## GBP1 Guanylate-binding protein 1 in Homo sapiens (entries 1 to 231 of 695)

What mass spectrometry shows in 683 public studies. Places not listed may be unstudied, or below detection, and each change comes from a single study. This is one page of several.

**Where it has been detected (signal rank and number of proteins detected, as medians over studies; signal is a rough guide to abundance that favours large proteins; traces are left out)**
* pleura | #100 of 5500 (1 study)
* tumor interstitial fluid | #140 of 2200 (1 study)
* induced regulatory T cells | #200 of 3500 (1 study)
* CHME3 cells | #240 of 3800 (1 study)
* tumor-associated macrophages | #280 of 4700 (2 studies, 100 to 460)
* activated CD4+ T cells | #250 of 3400 (1 study)
* CD4+CCR6+ T cells | #300 of 5000 (1 study)
* MRC-5 cells (Homo sapiens with Simian adenovirus Y25 with Severe acute respiratory syndrome coronavirus 2) | #340 of 5900 (1 study)
* OCI-Ly1 cells | #460 of 7900 (1 study)
* DKFZ-BT40 cells | #390 of 5600 (1 study)
* circulating osteoprogenitor cells | #290 of 2900 (1 study)
* KURAMOCHI cells | #400 of 5100 (1 study)
* pericytes (Homo sapiens with Severe acute respiratory syndrome coronavirus 2) | #480 of 6500 (1 study)
* THP-1 cells (Homo sapiens with Mycobacterium marinum) | #330 of 3100 (1 study)
* CD3+ T cells | #350 of 3100 (1 study)
* kidney tubular epithelial cells | #600 of 9200 (1 study)
* QH cells | #380 of 3500 (1 study)
* pericytes (Homo sapiens with Human immunodeficiency virus 1 with Severe acute respiratory syndrome coronavirus 2) | #510 of 6500 (1 study)
* head and neck squamous cell carcinoma tumor | #640 of 9200 (1 study)
* metastatic pancreatic ductal adenocarcinoma tumor | #570 of 7000 (1 study)
* luminal progenitor cells | #520 of 5800 (1 study)
* conventional CD4+ T cells | #380 of 3000 (1 study)
* PNT1A cells | #520 of 5300 (1 study)
* monocyte-derived macrophages | #430 of 3400 (11 studies, middle half 160 to 1000)
* DKFZ-BT66 cells | #560 of 5700 (1 study)
* nasal mucosa | #470 of 4000 (1 study)
* regulatory T cells | #430 of 3100 (1 study)
* CD4+ T cells | #580 of 5200 (4 studies, 320 to 3100)
* macrophages | #490 of 3600 (2 studies, 110 to 870)
* memory T cells | #620 of 5500 (1 study)
* HLE-B3 cells | #570 of 4600 (1 study)
* pericytes | #680 of 6500 (1 study)
* HFFF2 cells | #690 of 6700 (1 study)
* naive T cells | #660 of 5400 (1 study)
* cancer-associated fibroblasts | #750 of 6700 (2 studies, 310 to 1200)
* colon submucosa/wall | #510 of 3000 (1 study)
* iPSC-derived astrocytes (Homo sapiens with JC polyomavirus) | #810 of 7600 (1 study)
* synovial membrane | #790 of 7000 (1 study)
* ovarian tumor | #830 of 7300 (3 studies, 490 to 990)
* intermediate monocytes | #620 of 4100 (1 study)
* Burkitt lymphoma tumor | #680 of 4900 (1 study)
* mesangial cells | #820 of 6800 (1 study)
* bone marrow stromal stem cells | #600 of 3700 (1 study)
* ocular surface | #400 of 1600 (1 study)
* tumor | #790 of 6200 (1 study)
* oral squamous cell carcinoma | #680 of 4600 (1 study)
* upper respiratory tract swabs (Homo sapiens with Severe acute respiratory syndrome coronavirus 2) | #350 of 1200 (1 study)
* SET-2 cells | #800 of 5900 (1 study)
* lung tumor | #720 of 4700 (5 studies, 620 to 1300)
* spleen | #600 of 3200 (1 study)
* podocytes | #550 of 2700 (2 studies, 380 to 710)
* OKF6/TERT1 cells | #680 of 4100 (1 study)
* MRC-5 cells | #740 of 4700 (2 studies, 290 to 1200)
* T cells | #660 of 3700 (7 studies, 250 to 1400)
* CD8+ T cells | #520 of 2400 (4 studies, 370 to 590)
* astrocytes | #810 of 5600 (1 study)
* foreskin fibroblasts | #760 of 4900 (2 studies, 280 to 1200)
* epithelial cells | #580 of 2900 (1 study)
* SNU-387 cells | #870 of 6300 (2 studies, 820 to 920)
* OECM-1 cells | #900 of 6700 (1 study)
* Hs68 cells | #370 of 1200 (1 study)
* A-498 cells | #950 of 7400 (1 study)
* fibroblasts | #930 of 6800 (5 studies, 330 to 2800)
* dental pulp stem cells | #750 of 4400 (1 study)
* HFFF-TERT fibroblasts (Homo sapiens with human cytomegalovirus) | #980 of 7300 (1 study)
* mesenchymal stem cells | #920 of 6300 (3 studies, 360 to 1300)
* carotid artery | #540 of 2200 (1 study)
* LM2 cells | #1000 of 7400 (1 study)
* cultured breast cell line | #990 of 6900 (1 study)
* astrocytes (Homo sapiens with Severe acute respiratory syndrome coronavirus 2) | #890 of 5600 (1 study)
* hCMEC/D3 cells | #880 of 5500 (2 studies, 600 to 1200)
* CD4+ CAR-T cells | #870 of 5100 (1 study)
* HFFF-TERT fibroblasts | #1000 of 6900 (2 studies, 720 to 1300)
* glioblastoma cells | #980 of 6400 (5 studies, 670 to 1500)
* ileum | #730 of 3500 (1 study)
* peripheral blood mononuclear cells | #960 of 5900 (5 studies, 760 to 2900)
* DAOY cells | #960 of 5900 (2 studies, 850 to 1100)
* ARPE-19 cells | #1000 of 6600 (2 studies, 980 to 1000)
* BJ fibroblasts | #630 of 2500 (1 study)
* HPNE cells | #900 of 4900 (1 study)
* mammary xenograft tumor (Homo sapiens with Mus musculus) | #1200 of 8300 (1 study)
* CD8+ CAR-T cells | #1000 of 6400 (1 study)
* A431 cells | #1000 of 6200 (4 studies, 720 to 4600)
* dermal microvascular endothelial cells | #1000 of 6500 (1 study)
* HFF-1 cells (Homo sapiens with Human betaherpesvirus 5) | #930 of 5100 (1 study)
* HFFF-TERT fibroblasts (Homo sapiens with Vaccinia virus) | #1100 of 6900 (2 studies, 700 to 1500)
* meibomian gland carcinoma cells | #810 of 3800 (1 study)
* pancreatic tumor | #1200 of 7600 (3 studies, 930 to 1400)
* breast tumor | #760 of 3200 (7 studies, 400 to 2500)
* liver spheroids | #1000 of 5900 (1 study)
* bronchoalveolar lavage fluid | #770 of 3200 (2 studies, 710 to 820)
* LX-2 cells | #1200 of 7300 (2 studies, 940 to 1400)
* mature monocyte-derived dendritic cells | #840 of 3800 (1 study)
* fibroblastic foci | #710 of 2700 (1 study)
* hepatocyte spheroids | #770 of 3200 (3 studies, 660 to 1700)
* urothelial cells | #1200 of 7500 (1 study)
* NCH82 cells | #700 of 2600 (1 study)
* GAMG cells | #1200 of 7000 (2 studies, 740 to 1600)
* primary hepatocytes | #970 of 4900 (3 studies, 780 to 1100)
* BxPC-3 cells | #810 of 3400 (2 studies)
* MOLT-4 cells | #1000 of 5600 (2 studies, 880 to 1200)
* urothelial cells (Homo sapiens with BK polyomavirus) | #1200 of 7500 (1 study)
* BJ-5ta cells | #1100 of 6400 (1 study)
* lymphoblastoid cells | #850 of 3600 (2 studies, 720 to 980)
* nasal secretions | #530 of 1400 (1 study)
* KG-1a cells | #1100 of 6000 (1 study)
* oral squamous cell carcinoma tissue | #590 of 1700 (1 study)
* olfactory mucosa | #840 of 3300 (1 study)
* Hs 578T cells | #1100 of 5600 (2 studies, 630 to 1600)
* placenta barrier model | #1200 of 7000 (1 study)
* melanoma tumor | #780 of 2700 (1 study)
* mature monocyte-derived dendritic cells (Homo sapiens with human herpesvirus 1) | #920 of 3800 (1 study)
* KGN cells | #960 of 4100 (3 studies, 470 to 1000)
* BT-549 cells | #1000 of 4800 (3 studies, 850 to 1500)
* RS4;11 cells | #1200 of 5800 (1 study)
* HFFF2 cells (Homo sapiens with Human betaherpesvirus 5) | #1300 of 6800 (1 study)
* pancreatic ductal adenocarcinoma cells | #580 of 1400 (1 study)
* hTERT-BJ-5ta fibroblasts | #740 of 2300 (1 study)
* organotypic epidermis | #1300 of 6700 (1 study)
* stratum corneum | #930 of 3500 (1 study)
* valve interstitial cells | #1400 of 7600 (1 study)
* NCI-H1975 cells | #1400 of 7900 (1 study)
* pancreatic stellate cells | #810 of 2600 (2 studies, 620 to 1000)
* appendix | #710 of 2000 (1 study)
* mature monocyte-derived dendritic cells (Homo sapiens with human herpesvirus 2) | #990 of 3800 (1 study)
* monocyte-derived mature dendritic cells (Homo sapiens with Human alphaherpesvirus 1) | #1000 of 3900 (1 study)
* low-grade serous ovarian carcinoma cell lines | #1200 of 5500 (1 study)
* tear fluid | #830 of 2700 (6 studies, 400 to 1000)
* synovial fibroblasts | #1200 of 6000 (1 study)
* EGI-1 cells | #1200 of 5800 (1 study)
* mammary epithelial and breast cancer cell lines | #1100 of 4300 (1 study)
* keratinocytes | #1100 of 4400 (2 studies, 430 to 1700)
* astrocytes (Homo sapiens with Human immunodeficiency virus 1 with Severe acute respiratory syndrome coronavirus 2) | #1200 of 5600 (1 study)
* BeWo b30 cells | #1000 of 4000 (1 study)
* kidney cortex | #1100 of 4600 (2 studies, 660 to 1600)
* WI-38 cells | #840 of 2500 (1 study)
* CD8+ T cell clones | #900 of 2800 (1 study)
* Calu-3 cells (Homo sapiens with Severe acute respiratory syndrome coronavirus 2) | #1500 of 7400 (3 studies, 1300 to 2300)
* testis | #1100 of 3900 (2 studies, 270 to 1900)
* decidua | #740 of 1900 (1 study)
* osteoblasts | #1400 of 7100 (1 study)
* monocyte-derived mature dendritic cells | #1100 of 3900 (1 study)
* metastatic tumor | #790 of 2100 (1 study)
* monocyte-derived dendritic cells | #800 of 2100 (1 study)
* glomeruli | #1100 of 3800 (2 studies, 790 to 1400)
* gastric tumor stroma | #680 of 1500 (1 study)
* skin organoid epidermis | #1500 of 7100 (1 study)
* retinal pigment epithelium | #1500 of 7100 (1 study)
* NALM-6 cells | #1600 of 8100 (1 study)
* ileal surface epithelium | #570 of 1100 (1 study)
* monocyte-derived mature dendritic cells (Homo sapiens with Human alphaherpesvirus 2) | #1100 of 3900 (1 study)
* HFF-1 cells | #1200 of 4700 (4 studies, 740 to 1900)
* Hs 766T cells | #940 of 2700 (1 study)
* AC16 cells (Homo sapiens with Severe acute respiratory syndrome coronavirus 2) | #1200 of 4400 (1 study)
* placenta | #820 of 2100 (2 studies, 570 to 1100)
* carotid atherosclerotic plaque | #1200 of 4400 (1 study)
* umbilical vein endothelial cells | #1400 of 5600 (4 studies, 350 to 2800)
* HFF-1 cells (Homo sapiens with Monkeypox virus) | #1000 of 3000 (1 study)
* ovarian carcinoma | #1200 of 4400 (1 study)
* dermal fibroblasts | #1400 of 5700 (9 studies, middle half 1100 to 1900)
* colon | #1200 of 4400 (7 studies, 460 to 2100)
* bronchial epithelial cells (Homo sapiens with Severe acute respiratory syndrome coronavirus 2) | #1400 of 5400 (1 study)
* distal colon | #750 of 1600 (1 study)
* Tig120 fibroblasts | #1100 of 3500 (1 study)
* liver sinusoidal endothelial cells | #1600 of 6800 (1 study)
* CFPAC-1 cells | #910 of 2300 (1 study)
* liver | #1300 of 4700 (19 studies, middle half 990 to 1600)
* hepatic stellate cells | #1500 of 6400 (1 study)
* PSN1 cells | #1800 of 8900 (1 study)
* colorectal tumor | #1400 of 5100 (4 studies, 760 to 2500)
* coronary artery smooth muscle cells | #1100 of 3400 (1 study)
* SK-N-SH cells (Homo sapiens with Severe acute respiratory syndrome coronavirus 2) | #1300 of 4600 (1 study)
* myoblasts (Homo sapiens with Zika virus) | #1100 of 3300 (1 study)
* SNU-475 cells | #610 of 1000 (1 study)
* TIG-3 cells | #1600 of 6700 (1 study)
* LPS141 cells | #1600 of 6600 (1 study)
* tonsil | #1200 of 3600 (2 studies, 780 to 1500)
* tumor pericytes | #1500 of 5600 (1 study)
* glioblastoma tumor | #1100 of 3100 (1 study)
* skin fibroblasts | #1300 of 4100 (9 studies, middle half 950 to 1400)
* lung | #1100 of 3200 (8 studies, middle half 980 to 1200)
* SUM159PT cells | #1500 of 5600 (5 studies, 900 to 3400)
* MDA-MB-231-LM2 cells | #1500 of 5600 (1 study)
* anus | #1000 of 2600 (1 study)
* umbilical cord blood | #940 of 2200 (1 study)
* naive B cells | #1200 of 3300 (2 studies, 1100 to 1200)
* skull bone marrow | #1300 of 4300 (1 study)
* melanoma | #1700 of 7300 (3 studies, 720 to 2900)
* jejunal enterocytes | #1600 of 6200 (1 study)
* breast | #1600 of 5900 (3 studies, 940 to 1800)
* epithelium overlying fibroblastic foci | #1000 of 2500 (1 study)
* monocytes (Homo sapiens with Zika virus) | #1100 of 2800 (1 study)
* nasal epithelium ALI culture (Homo sapiens with Severe acute respiratory syndrome coronavirus 2) | #1400 of 4300 (1 study)
* Ewing sarcoma cells | #1800 of 7300 (1 study)
* pancreatic cancer cell lines | #1200 of 3500 (1 study)
* cytotrophoblast progenitor cells | #1100 of 2900 (1 study)
* hepatocytes | #1300 of 3500 (7 studies, 920 to 2000)
* cholangiocytes | #1800 of 7500 (1 study)
* mitral valve | #1200 of 3000 (1 study)
* myoblasts | #1100 of 2700 (2 studies)
* renal proximal tubular epithelial cells (Homo sapiens with BK polyomavirus) | #1900 of 7500 (1 study)
* stem cell-derived cardiomyocyte aggregates | #1300 of 4000 (1 study)
* brain microvascular endothelial cells | #1500 of 4900 (5 studies, 840 to 2700)
* hTERT RPE-1 cells | #1800 of 7100 (3 studies, 1400 to 2300)
* gastric tumor tissue immune cells | #870 of 1600 (1 study)
* midbrain organoids | #1700 of 6300 (1 study)
* neutrophils | #1400 of 3900 (2 studies, 960 to 1700)
* renal proximal tubular epithelial cells | #1900 of 7500 (1 study)
* bronchial epithelial cells (Homo sapiens with Severe acute respiratory syndrome-related coronavirus) | #1600 of 5400 (1 study)
* meninges | #1200 of 3100 (1 study)
* colon mucosa | #1500 of 4600 (2 studies, 1300 to 1600)
* visceral adipose tissue | #1100 of 2500 (1 study)
* HGEK-16 gingival keratinocytes (Homo sapiens with Aggregatibacter actinomycetemcomitans) | #1300 of 3300 (1 study)
* brown adipocytes | #1200 of 3100 (1 study)
* MFM223 and MDA-MB-231 cells | #1800 of 6900 (1 study)
* femoral artery | #1300 of 3600 (1 study)
* SW1990 cells | #1800 of 7000 (1 study)
* MDA-MB-231 cells | #1600 of 5000 (28 studies, middle half 1100 to 2200)
* 1BR3-hTERT cells | #1900 of 7400 (1 study)
* BT40 cells | #1500 of 4600 (1 study)
* MDA-MB-468 cells | #1800 of 6700 (3 studies, 1600 to 2100)
* proximal colon | #880 of 1600 (1 study)
* myotubes | #1300 of 3500 (2 studies, 1200 to 1400)
* SGBS preadipocytes | #1100 of 2600 (1 study)
* HUVEC | #1800 of 6300 (6 studies, 680 to 3400)
* fibroblasts (Homo sapiens with Murine respirovirus) | #1900 of 7300 (1 study)
* monocytes | #1200 of 3000 (3 studies, 640 to 1400)
* left atrium | #1700 of 5300 (1 study)
* iPSC-derived astrocytes | #1900 of 6800 (4 studies, 990 to 3900)
* limbal epithelial stem cells | #1500 of 4100 (1 study)
* olfactory bulb | #1300 of 3300 (1 study)